## Pip4k2c – Phosphatidylinositol 5-phosphate 4-kinase type-2 gamma, Mus musculus [Q91XU3]

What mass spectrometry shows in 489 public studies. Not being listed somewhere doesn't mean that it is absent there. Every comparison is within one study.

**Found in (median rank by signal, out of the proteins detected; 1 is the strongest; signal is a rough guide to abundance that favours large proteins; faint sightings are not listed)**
  tendon — no. 69 of 2300 (1 study)
  kidney tubules — no. 1000 of 6100 (2 studies)
  frontal cortex — no. 890 of 4200 (3 studies, 390 to 1600)
  nucleus accumbens — no. 1100 of 5400 (1 study)
  NSC-34 cells — no. 1200 of 6300 (1 study)
  lung adenocarcinoma cells — no. 1200 of 5500 (1 study)
  forebrain excitatory neurons — no. 1100 of 4700 (1 study)
  corpus callosum — no. 1200 of 5100 (2 studies, 980 to 1400)
  nucleus pulposus — no. 1100 of 4300 (1 study)
  cerebral cortex — no. 1200 of 4800 (14 studies, middle half 1100 to 1400)
  hippocampal CA pyramidal cell layer — no. 1100 of 3800 (1 study)
  late 1-cell embryo — no. 1300 of 5200 (2 studies, 1200 to 1400)
  late 2-cell embryo — no. 1300 of 5200 (2 studies, 1200 to 1400)
  kidney glomerulus — no. 1700 of 8800 (1 study)
  prefrontal cortex — no. 1400 of 5600 (4 studies, 1100 to 1400)
  MII oocytes — no. 1300 of 5200 (3 studies, 1200 to 1500)
  hippocampus — no. 1200 of 4200 (43 studies, middle half 950 to 1400)
  podocytes — no. 1600 of 7400 (1 study)
  kidney — no. 1400 of 5100 (24 studies, middle half 1100 to 1600)
  iKras PDAC cells — no. 1400 of 5100 (1 study)
  cortex — no. 1300 of 4200 (3 studies, 950 to 1700)
  neural retina — no. 1600 of 6200 (2 studies, 1400 to 1900)
  blastocyst — no. 1400 of 4400 (3 studies, 1400 to 1600)
  8-cell embryo — no. 1300 of 3900 (2 studies, 1300 to 1400)
  brain — no. 1400 of 4400 (42 studies, middle half 1200 to 1800)
  peripheral nerve — no. 1200 of 2900 (1 study)
  C2C12 cells — no. 1800 of 7200 (1 study)
  striatum — no. 1600 of 5700 (7 studies, 650 to 2000)
  glomeruli — no. 2100 of 9700 (1 study)
  reprogrammed hepatocytes — no. 1300 of 3800 (1 study)
  retina — no. 1500 of 4500 (9 studies, middle half 1400 to 1700)
  full-grown oocytes — no. 1200 of 3200 (2 studies, 1100 to 1400)
  kidney (Mus musculus with Mouse kidney parvovirus) — no. 1000 of 2100 (1 study)
  thalamus — no. 2100 of 8800 (1 study)
  cortical astrocytes — no. 1800 of 6500 (1 study)
  gastric epithelial cells — no. 1500 of 4400 (1 study)
  pancreatic islets — no. 1900 of 7200 (4 studies, 1700 to 2200)
  olfactory bulb — no. 1400 of 3600 (3 studies, 520 to 1800)
  N9 microglia — no. 1800 of 6300 (1 study)
  Hepa 1-6 cells — no. 1800 of 6100 (2 studies, 1600 to 2100)
  morula — no. 1500 of 4300 (2 studies, 1300 to 1800)
  cultured microglia — no. 2000 of 7000 (1 study)
  spermatogonia — no. 1900 of 5900 (2 studies, 1800 to 1900)
  sperm — no. 1600 of 4600 (2 studies, 1600 to 1700)
  Purkinje cells — no. 1200 of 2600 (1 study)
  spermatocytes — no. 2000 of 7000 (1 study)
  mini-oocytes — no. 1900 of 6000 (1 study)
  BV-2 cells — no. 2000 of 6100 (4 studies, 1500 to 3400)
  oocytes — no. 1500 of 3600 (5 studies, 1000 to 1900)
  Neuro-2a cells — no. 2200 of 7200 (2 studies, 2100 to 2200)
  MutuDC cells — no. 2100 of 6400 (1 study)
  cerebellum — no. 1900 of 5700 (8 studies, middle half 1500 to 2100)
  dorsal root ganglion — no. 2300 of 7900 (3 studies, 2000 to 2900)
  motor cortex — no. 1200 of 2100 (1 study)
  medial prefrontal cortex — no. 1300 of 2400 (1 study)
  glomerulus — no. 2000 of 6100 (3 studies, 1400 to 3500)
  natural killer cells — no. 1800 of 4600 (2 studies, 1600 to 2000)
  Hoxb8-derived macrophages — no. 1900 of 5100 (2 studies, 1800 to 2000)
  B cells — no. 2200 of 6800 (2 studies, 1900 to 2500)
  midbrain — no. 1900 of 5100 (1 study)
  jejunum — no. 2400 of 7600 (2 studies, 2000 to 2800)
  bone marrow-derived macrophages — no. 2200 of 6200 (8 studies, middle half 2000 to 2500)
  epididymal white adipose tissue — no. 2100 of 5500 (4 studies, 1800 to 3500)
  reticulocytes — no. 1200 of 2000 (1 study)
  brain endothelial cells — no. 1800 of 4300 (5 studies, 1500 to 2700)
  macrophages — no. 2100 of 5500 (2 studies, 1600 to 2500)
  alveolar macrophages — no. 1800 of 4000 (1 study)
  primary myoblasts — no. 2200 of 6000 (1 study)
  Hoxb8-derived neutrophils — no. 1800 of 3900 (1 study)
  sciatic nerve — no. 2100 of 5500 (6 studies, 1100 to 2800)
  mIMCD-3 cells — no. 2000 of 5100 (2 studies, 1900 to 2100)
  visceral adipose tissue — no. 2700 of 8700 (1 study)
  cultured hippocampal neurons — no. 1900 of 4400 (1 study)
  thoracic aorta — no. 2600 of 7900 (1 study)
  spinal cord macrophages — no. 2700 of 8400 (1 study)
  subcutaneous adipose tissue — no. 2700 of 8700 (1 study)
  stomach — no. 2600 of 7700 (3 studies, 2200 to 3300)
  lung fibroblasts — no. 2500 of 7100 (1 study)
  forebrain — no. 2000 of 4700 (2 studies, 1200 to 2900)
  spleen — no. 2500 of 7000 (10 studies, middle half 2200 to 3100)
  2-cell embryo — no. 1400 of 2200 (1 study)
  submandibular gland — no. 1900 of 3900 (1 study)
  MIN6 cells — no. 2200 of 5600 (2 studies, 1100 to 3400)
  forearm bone — no. 2400 of 6400 (1 study)
  testis — no. 2700 of 7800 (4 studies, 1900 to 3500)
  oocytes and preimplantation embryos — no. 1600 of 2600 (1 study)
  dentate gyrus — no. 1900 of 3800 (2 studies, 980 to 2800)
  bone marrow inflammatory monocytes — no. 2500 of 6700 (1 study)
  activated splenocytes — no. 2200 of 5000 (1 study)
  hippocampal neurons — no. 2600 of 7300 (2 studies, 2100 to 3100)
  embryo head — no. 2600 of 7400 (1 study)
  hippocampal graft (Homo sapiens with Mus musculus) — no. 2700 of 7600 (1 study)
  pelvis — no. 2400 of 6100 (1 study)
  GT1-7 cells — no. 1900 of 3700 (1 study)
  bEnd.3 cells — no. 2300 of 5300 (2 studies, 2200 to 2300)
  blood myeloid cells — no. 2400 of 6000 (1 study)
  hypothalamus — no. 2500 of 6200 (6 studies, 1300 to 4000)
  gonadal white adipocytes — no. 2800 of 7600 (1 study)
  femur — no. 2500 of 6200 (1 study)
  large intestine — no. 2700 of 7300 (1 study)
  1-cell embryo — no. 1600 of 2500 (1 study)
  intestine — no. 2500 of 6000 (4 studies, 1300 to 3200)
  kidney medullary cells — no. 2100 of 4200 (1 study)
  cortical thymic epithelial cells — no. 1700 of 2900 (1 study)
  MH22a cells — no. 2600 of 6300 (1 study)
  B16 cells — no. 2400 of 5600 (1 study)
  colon epithelial cells — no. 2800 of 7300 (2 studies, 2300 to 3300)
  spleen T cells — no. 1900 of 3300 (1 study)
  pericytes — no. 2300 of 5000 (1 study)
  preCFU-E bone marrow progenitors — no. 2200 of 4400 (1 study)
  CD4+ T cells — no. 2800 of 7100 (7 studies, 2100 to 3700)
  bone marrow-derived dendritic cells (Mus musculus with Murine coronavirus) — no. 1700 of 2600 (1 study)
  liver-recruited macrophages — no. 2300 of 4600 (1 study)
  lung — no. 2700 of 6300 (15 studies, middle half 2300 to 3200)
  tenocytes — no. 2600 of 6200 (1 study)
  mammary tumor cells — no. 1700 of 2700 (1 study)
  CLU177 cells — no. 2200 of 4100 (1 study)
  ML-1 cells — no. 2800 of 7000 (1 study)
  immortalized bone marrow-derived macrophages — no. 2300 of 4800 (4 studies, 2200 to 2800)
  gonadal adipose tissue — no. 2700 of 6400 (1 study)
  small cell lung cancer cells — no. 2600 of 5700 (1 study)
  NIH-3T3 cells — no. 2800 of 6800 (3 studies, 2700 to 3900)
  lung neutrophils — no. 2200 of 4000 (2 studies, 2100 to 2200)
  dentate gyrus granule cell layer — no. 2100 of 3700 (1 study)
  lymph node T cells — no. 2900 of 7000 (1 study)
  bone marrow — no. 3000 of 7600 (2 studies, 2800 to 3300)
  bone marrow neutrophils — no. 2200 of 3800 (2 studies, 2000 to 2300)
  cardiac outflow tract — no. 2800 of 6200 (1 study)
  B16-F10 cells — no. 3000 of 7400 (1 study)
  mast cells — no. 2800 of 6600 (1 study)
  Paneth cells (Mus musculus with Salmonella enterica) — no. 2400 of 4600 (1 study)
  BMA3.1A7 cells — no. 2600 of 5500 (1 study)
  preMegE bone marrow progenitors — no. 2300 of 4200 (1 study)
  AML12 cells — no. 2300 of 4100 (3 studies, 870 to 2700)
  colon — no. 2800 of 6100 (6 studies, 1600 to 4700)
  sublingual gland — no. 2200 of 3900 (1 study)
  spleen B cells — no. 2800 of 5900 (2 studies, 2700 to 2800)
  bone marrow-derived dendritic cells — no. 2000 of 3200 (1 study)
  immortalized macrophages — no. 2100 of 3400 (2 studies, 1100 to 3100)
  embryonic fibroblasts — no. 2900 of 6400 (17 studies, middle half 2400 to 3200)
  T cells — no. 2800 of 5700 (2 studies, 2600 to 2900)
  E0771 cells — no. 2800 of 6000 (1 study)
  distal colon — no. 2800 of 6000 (1 study)
  colon (Mus musculus with Citrobacter rodentium) — no. 2500 of 4700 (1 study)
  embryonic stem cells — no. 2900 of 6100 (13 studies, middle half 2600 to 3500)
  activated B cells — no. 3200 of 7800 (2 studies, 2500 to 4000)
  left atrium — no. 2700 of 5300 (2 studies, 2100 to 3200)
  heart — no. 2600 of 4800 (12 studies, middle half 2200 to 2900)
  cytotoxic T cells — no. 3000 of 6700 (4 studies, 3000 to 3600)
  Th2 cells — no. 3200 of 7200 (2 studies, 2900 to 3400)
  proximal colon — no. 2900 of 5900 (1 study)
  pancreatic cancer cells — no. 3200 of 7100 (1 study)
  IMG microglial cells — no. 3300 of 7700 (2 studies, 3000 to 3600)
  hepatoma cells — no. 3500 of 8600 (1 study)
  Paneth cells — no. 2600 of 4600 (1 study)
  LM3 cells — no. 2900 of 5800 (1 study)
  cancer-associated fibroblasts — no. 2800 of 5500 (1 study)
  cortico-hippocampal neurons — no. 2300 of 3800 (1 study)
  spinal cord stem cell cultures — no. 3300 of 7700 (1 study)
  alveolar type 2 cells — no. 2300 of 3700 (1 study)
  CGR8 cells — no. 3000 of 6000 (1 study)
  paw skin — no. 3200 of 6900 (2 studies, 3000 to 3400)
  microglia — no. 3000 of 6300 (5 studies, 2500 to 3500)
  blood basophils — no. 2300 of 3700 (1 study)
  right atrium — no. 2900 of 5500 (2 studies, 2100 to 3600)
  ventral tegmental area — no. 2200 of 3200 (1 study)
  hematopoietic progenitor cells — no. 3200 of 6600 (1 study)
  astrocytes — no. 3300 of 6800 (2 studies, 2500 to 4100)
  small intestine — no. 3100 of 6000 (2 studies, 2600 to 3600)
  Pfa1 cells — no. 2500 of 4100 (1 study)
  fibroblasts — no. 3200 of 6400 (2 studies, 3100 to 3300)
  naive CD8+ T cells — no. 2800 of 4700 (2 studies, 2500 to 3000)
  mixed forebrain culture — no. 2300 of 3300 (1 study)
  pancreatic epithelial cells — no. 3000 of 5400 (1 study)
  peritoneal mast cells — no. 2800 of 4700 (1 study)
  CD8+ T cells — no. 3300 of 6800 (9 studies, middle half 2500 to 4000)
  pancreas — no. 3500 of 7400 (2 studies, 3400 to 3600)
  ileum — no. 3200 of 6100 (1 study)
  splenic red pulp macrophages — no. 3300 of 6400 (1 study)
  lung tumor — no. 2900 of 5000 (2 studies, 2900 to 3000)
  brown adipose tissue — no. 3400 of 6600 (2 studies, 3200 to 3600)
  marginal zone B cells — no. 2900 of 4900 (1 study)
  splenic marginal zone B cells — no. 2900 of 4900 (1 study)
  hepatocytes — no. 3500 of 7100 (2 studies, 3200 to 3900)
  LLC cells — no. 3100 of 5500 (1 study)
  calvarial osteoblasts — no. 2900 of 4800 (1 study)
  activated CD4+ T cells — no. 2900 of 4800 (1 study)
  subcutaneous white adipose tissue — no. 3600 of 7100 (2 studies, 2700 to 4400)
  liver sinusoidal endothelial cells — no. 3500 of 6500 (1 study)
  cecum — no. 2800 of 4200 (1 study)
  Hoxb8 progenitor cells — no. 3000 of 4800 (1 study)
  round spermatids — no. 3600 of 7000 (1 study)
  thymus — no. 3900 of 7900 (2 studies, 2900 to 4800)
  adipose tissue — no. 3500 of 6500 (1 study)
  J774A.1 cells — no. 3400 of 5900 (1 study)
  right ventricle — no. 3100 of 5000 (2 studies, 3000 to 3200)
  liver — no. 3400 of 6100 (34 studies, middle half 2900 to 4000)
  Ba/F3 cells — no. 3200 of 5300 (2 studies, 2800 to 3600)
  γδT17 cells — no. 3500 of 6100 (1 study)
  AML cells — no. 3300 of 5600 (1 study)
  primary neurons — no. 4300 of 9200 (1 study)
  preosteoclasts — no. 3300 of 5600 (1 study)
  muscle stem cells — no. 3400 of 5900 (2 studies, 2900 to 3900)
  RAW264.7 cells — no. 3300 of 5300 (3 studies, 2400 to 3300)
  left ventricle — no. 3200 of 4900 (3 studies, 3100 to 3200)
  gastruloids — no. 3200 of 5000 (1 study)
  naive CD4+ T cells — no. 3000 of 4500 (1 study)
  blood progenitor cells — no. 4100 of 8300 (1 study)
  neuroblastoma tumor — no. 4100 of 8200 (2 studies, 3800 to 4400)
  calvaria — no. 3100 of 4600 (1 study)
  peritoneal macrophages — no. 3800 of 6800 (1 study)
  MEF cells — no. 3300 of 5100 (1 study)
  posterior presomitic mesoderm — no. 4100 of 7400 (1 study)
  neocortex — no. 3400 of 5100 (1 study)
  intestinal epithelial cells — no. 4100 of 7300 (1 study)
  ovary — no. 4000 of 6900 (2 studies, 3200 to 4900)
  cortical neurons — no. 3800 of 5800 (6 studies, 880 to 4600)
  pluripotent stem cells — no. 4300 of 7000 (1 study)
  somites — no. 4500 of 7500 (1 study)
  anterior presomitic mesoderm — no. 4500 of 7500 (1 study)
  diaphragm — no. 4100 of 6100 (1 study)
  colon epithelium (Mus musculus with Citrobacter rodentium) — no. 4300 of 6300 (1 study)

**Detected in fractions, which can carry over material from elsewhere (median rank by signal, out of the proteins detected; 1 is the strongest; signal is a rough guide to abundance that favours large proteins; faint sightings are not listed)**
  hippocampus, cytosol — no. 760 of 7800 (1 study)
  cerebral cortex, cytosol — no. 810 of 8200 (1 study)
  kidney, nuclear extract — no. 1000 of 7200 (1 study)
  cerebral cortex, synaptosomes — no. 1200 of 8100 (1 study)
  cerebral cortex, synaptoneurosomes — no. 1300 of 8600 (1 study)
  hippocampus, synaptosomes — no. 1200 of 6600 (2 studies, 1000 to 1300)
  brain, synaptoneurosomes — no. 950 of 4300 (1 study)
  striatum, synaptosomes — no. 1700 of 7800 (1 study)
  brain microvessels, microvascular fragments — no. 2000 of 9100 (1 study)
  C2C12 cells, cytoplasm — no. 2000 of 6900 (1 study)
  lung, nuclear extract — no. 2100 of 7400 (1 study)

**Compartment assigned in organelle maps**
  cytoplasm — liver

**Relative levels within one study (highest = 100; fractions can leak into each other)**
  left atrium 100, right atrium 91, right ventricle 36, left ventricle 30
  telencephalon 100, kidney 97, cerebellum 67, spleen 54, down to skeletal muscle 35
  BV-2 cells 100, cultured microglia 80, microglia 13
  kidney 100, brain 98, liver 36
  kidney 100, brain 97, stomach 55, lung 42, down to liver 21
  fractions of neural stem cells: cytosol 100, whole 61, nucleus 27
  frontal cortex 100, hippocampus 96, septum 68, olfactory bulb 67, down to cerebellum 40

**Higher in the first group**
  mTOR inhibitor (5 days) vs normal E4.5, in single pre-implantation mouse embryos: 1.6x (n=4)
  4 weeks vs 1 week of age, in brain of C57BL/6J mice: 3.8x (n=9)
  day 3 vs day 0 of reprogramming, CYLD-deficient, in mouse embryonic fibroblasts and early iPSC colonies during reprogramming with Yamanaka factors: 1.7x (n=3)
  Elp3 knockout vs control, both with 50 nM rapamycin, in mouse EPP2 pancreatic cancer cells with doxycycline-induced Cas9: 1.6x (n=5)
  day 4 neutrophils vs day 0 progenitors, control cells, in neutrophils differentiated from mouse Hoxb8 cells for 4 days vs mouse Hoxb8 cell-derived progenitors, before differentiation: 2.7x (n=3)
  differentiated enterocyte-like state (Wnt inhibition with IWP-2) vs crypt-like state (Wnt stimulation with CHIR99021), in mini-gut organoids grown from mouse Lgr5+ intestinal stem cells in Matrigel: 1.8x (n=3)
  differentiated (Wnt inhibition, IWP-2) vs crypt-like (Wnt stimulation, CHIR99021), in mini-gut organoids grown in Matrigel from mouse Lgr5+ intestinal stem cells: 1.8x (n=3)
  4 weeks vs 1 week of age, in kidney of C57BL/6J mice: 1.8x (n=10)
  ethanol vs untreated, in wild-type cells, in mouse kidney medullary (KM) cells: 1.8x (n=3)
  ethanol vs untreated, in Bbs4 knockout cells, in mouse kidney medullary (KM) cells: 2x (n=3)
  hepatocyte-specific Atg7 knockout vs control, in cytoplasmic fraction of livers from 3-month-old C57BL/6 mice: 2.1x
  hepatocyte Atg7 knockout with p62 S351A vs control, in cytoplasmic fraction of livers from 3-month-old C57BL/6 mice: 2.2x
  HCC recurrence vs no recurrence, in distant normal liver tissue of mice with hepatocellular carcinoma: 1.6x (n=7)
  IgE and IL-4 vs untreated, in cultured primary mouse mast cells: 1.6x (n=4)
  osmotic stress (sucrose 450 mosm/L, 24 h) vs control medium, both mock transfected, in mouse embryonic fibroblast (MEF) cells: 2x (n=5)
  osmotic stress (sucrose 450 mosm/L, 24 h) vs control medium, both Bpgm knockdown, in mouse embryonic fibroblast (MEF) cells: 2.7x (n=5)
  Mettl9 knockout vs wild type, in neural stem cells differentiated in culture from mouse E14 embryonic stem cells: 1.7x (n=3)
  postnatal day 21 vs day 15, in oocytes isolated from mouse ovaries: 1.8x (n=6)

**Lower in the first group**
  DSS colitis day 80 vs healthy, in decellularized extracellular matrix of colon from mice: 2.7x (n=5)
  wild-type C. rodentium-attached cells (6 dpi) vs uninfected, in EpCAM+ colonic epithelial cells sorted from distal colon of C57BL/6 mice: 4x (n=3)
  CRM12 C. rodentium-attached cells (6 dpi) vs uninfected, in EpCAM+ colonic epithelial cells sorted from distal colon of C57BL/6 mice: 3.7x (n=3)
  C. rodentium-attached vs non-attached cells, CRM12 infection at 6 dpi, in EpCAM+ colonic epithelial cells sorted from distal colon of C57BL/6 mice: 1.5x (n=3)
  72 h of epiblast-like cell induction vs untreated, in mouse embryonic stem cells (E14TG2a) differentiated towards epiblast-like cells: 1.6x (n=4)
  serum/LIF steady state vs 2iL ground state, in mouse E14Tg2a embryonic stem cells: 2.1x (n=3)
  2iL to serum/LIF for 3 days vs 2iL, in mouse E14Tg2a embryonic stem cells: 1.8x (n=3)
  CHIR99021 only (PD0325901 withdrawn) for 1 day vs 2iL, in mouse E14Tg2a embryonic stem cells: 1.6x (n=3)
  CHIR99021 only (PD0325901 withdrawn) for 3 days vs 2iL, in mouse E14Tg2a embryonic stem cells: 1.8x (n=3)
  120 h vs 0 h, in mouse embryonic stem cell-derived gastruloids: 1.5x (n=3)
  wild-type Citrobacter rodentium infection vs uninfected, in intestinal epithelial cells isolated from the colon of mice: 1.4x (n=2)
  p62 T352A knock-in vs p62 wild type, both with hepatocyte Atg7 knockout, in cytoplasmic fraction of livers from 3-month-old C57BL/6 mice: 2.1x
  4F mini-oocytes (day 21) vs in vivo fully grown oocytes, in oocyte-like cells (mini-oocytes) induced in culture from mouse embryonic stem cells vs fully grown oocytes collected from ovaries of mice: 2.4x (n=3)
  8F mini-oocytes (day 21) vs in vivo fully grown oocytes, in oocyte-like cells (mini-oocytes) induced in culture from mouse embryonic stem cells vs fully grown oocytes collected from ovaries of mice: 2.3x (n=3)

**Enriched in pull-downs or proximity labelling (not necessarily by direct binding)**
  Avi-PLEKHS1 pull-down vs untagged control pull-down, Pten wild type, in streptavidin pull-downs from prostate of mice: 3.2x (n=2)
  Avi-PLEKHS1 pull-down vs untagged control pull-down, Pten knockout, in streptavidin pull-downs from prostate of mice: 3.2x (n=3)

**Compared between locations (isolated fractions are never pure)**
  cerebellum vs frontal cortex, in Mus musculus: 2.5x lower (n=8)
  dentate gyrus granule cells vs CA pyramidal cells, in Mus musculus: 2.8x lower (n=2)
  distal vs proximal colon epithelium, in Mus musculus: 2.4x lower (n=4)
  kidney vs liver, ZT4, in Mus musculus nuclear extract: 8.2x higher (n=3)
  kidney vs liver, ZT7, in Mus musculus nuclear extract: 5.4x higher (n=3)
  kidney vs liver, ZT10, in Mus musculus nuclear extract: 7.4x higher (n=3)
  left atrium vs left ventricle, in heart tissue of mice: 3.1x higher (n=3)
  liver vs kidney, in Mus musculus: 2x lower (n=4)
  liver vs brain, in Mus musculus: 2.7x lower (n=2)
  lung vs liver, ZT7, in Mus musculus nuclear extract: 2.2x higher (n=3)
  lung vs liver, ZT10, in Mus musculus nuclear extract: 1.9x higher (n=3)
  nucleus vs whole cell input, in mouse neural stem cells: 2.2x lower (n=4)
  nucleus vs cytosol, in mouse neural stem cells: 3.7x lower (n=4)
  sorted mast cells vs total peritoneal exudate cells, in Mus musculus: 2.2x higher (n=6)
  right atrium vs right ventricle, in heart tissue of mice: 2.6x higher (n=3)
  TIS vs parental cell lysate, in Mus musculus T-cell blasts: 8.9x higher (n=3)
  TIS vs parental cell lysate, in Mus musculus T-cell blasts: 6.4x higher (n=3)
  telencephalon vs cerebellum, in Mus musculus: 1.4x higher (n=4)